Amino acid changes in human MDA-MB-231 breast cancer cells overexpressing the micropeptide hSPAR

hSPAR is a human micropeptide reported to inhibit the glutamine transporter SLC38A2 and to stabilise the CDK inhibitor P27KIP1, which together suppress mTORC1 signalling. MDA-MB-231 triple-negative breast cancer cells were transiently transfected with Flag-tagged hSPAR or empty vector for 48 hours, and intracellular amino acids and related metabolites were measured with a targeted panel.

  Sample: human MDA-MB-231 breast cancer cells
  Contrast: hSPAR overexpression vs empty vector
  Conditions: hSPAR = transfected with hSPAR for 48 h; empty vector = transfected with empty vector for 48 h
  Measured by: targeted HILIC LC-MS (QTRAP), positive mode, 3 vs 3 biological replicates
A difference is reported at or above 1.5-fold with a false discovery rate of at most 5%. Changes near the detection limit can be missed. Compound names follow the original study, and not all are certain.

Of 43 compounds compared, 18 were higher and 14 lower in “hSPAR” than in “empty vector”.

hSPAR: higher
Gly-Phe: 14×; Phosphoethanolamine: 8.4×; Arginine: 6×; Methionine sulfoxide: 4.8×; Methionine: 4.2×; Aspartic acid: 4×; Citrulline: 3×; Ornithine: 2.9×; Ethanolamine: 2.8×; Homoarginine: 2.6×.
Gly-Leu: 2.5×; Gly-Pro: 2.5×; Carnosine: 2.5×; N6-Acetyllysine: 2.3×; Asp-Phe: 1.8×; Phenylalanine: 1.8×; Tyrosine: 1.6×; Phosphoserine: 1.5×.

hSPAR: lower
Cystathionine: 11×; Glutamine: 11×; 1-Methylhistidine: 3.7×; Proline: 2.8×; 2-Aminoadipic acid: 2.7×; Alanine: 2.6×; Isoleucine: 2.5×; trans-4-Hydroxyproline: 2.3×; Glycine: 2.1×; Threonine: 2.1×; Creatine: 2.1×; Glutamic acid: 2×; Valine: 2×; N-Acetylaspartic acid: 1.7×.

Glutamine drops about tenfold, as expected if its uptake is blocked, and several amino acids made from glutamine or with its nitrogen, such as glutamate, proline and alanine, fall two- to threefold. By contrast arginine, methionine and a number of dipeptides accumulate, which may reflect reduced consumption for protein synthesis when mTORC1 is inhibited.